Plasma metabolites in untrained men immediately after sprint-interval cycling

Untrained men performed six 30-second all-out cycling sprints, separated by 4 minutes of recovery. Plasma drawn right after the last sprint is compared with plasma from the same men before exercise. Maximal sprints draw heavily on anaerobic glycolysis and on rapid ATP turnover in muscle.

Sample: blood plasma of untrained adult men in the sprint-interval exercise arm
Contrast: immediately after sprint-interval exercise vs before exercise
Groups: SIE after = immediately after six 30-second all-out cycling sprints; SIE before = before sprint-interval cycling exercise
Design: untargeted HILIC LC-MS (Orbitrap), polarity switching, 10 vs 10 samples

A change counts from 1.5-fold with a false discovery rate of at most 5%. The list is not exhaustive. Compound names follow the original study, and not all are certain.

Of 252 compounds compared, 13 were higher and 17 lower in “SIE after” than in “SIE before”.

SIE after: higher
Lactic acid [8.8×, 10/10 agree]
Pantothenic acid [5.3×, 10/10 agree]
Malic acid [3.1×, 10/10 agree]
Succinic acid [2.7×, 10/10 agree]
Xanthine [2.7×, 10/10 agree]
Methylmalonic acid [2.6×, 9/10 agree]
Pyruvic acid [2.5×, 10/10 agree]
CAR 2:0 [2.1×, 10/10 agree]
Nicotinamide [1.8×, 8/10 agree]
Kynurenic acid [1.7×, 10/10 agree]
Glycerophosphocholine [1.7×, 10/10 agree]
4-Pyridoxic acid [1.6×, 9/10 agree]
Phosphocholine [1.6×, 9/10 agree]

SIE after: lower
Pseudouridine [2.9×, 10/10 agree]
Hydroxyphenyllactic acid [2.5×, 10/10 agree]
2-Oxobutyric acid [2.4×, 10/10 agree]
CAR 10:0 [2.1×, 10/10 agree]
CAR 8:0 [1.9×, 10/10 agree]
Methionine [1.8×, 10/10 agree]
Glu-Gln [1.8×, 9/10 agree]
D-Tryptophan [1.7×, 10/10 agree]
CAR 6:0 [1.6×, 10/10 agree]
Nipecotic acid [1.6×, 10/10 agree]
1-Methyluric acid [1.6×, 10/10 agree]
Tyrosine [1.6×, 10/10 agree]
1,5-Anhydroglucitol [1.6×, 10/10 agree]
S-Methylmethionine [1.6×, 10/10 agree]
Imidazolelactic acid [1.5×, 10/10 agree]
10-Hydroxydecanoic acid [1.5×, 10/10 agree]
Asparagine [1.5×, 10/10 agree]

Lactate rises about 9-fold, with pyruvate, malate and succinate up 2.5- to 3-fold, reflecting intense glycolytic and mitochondrial flux. Xanthine also increases, consistent with purine breakdown during rapid ATP turnover. Medium-chain acylcarnitines and several amino acids, including tyrosine, methionine and asparagine, fall modestly.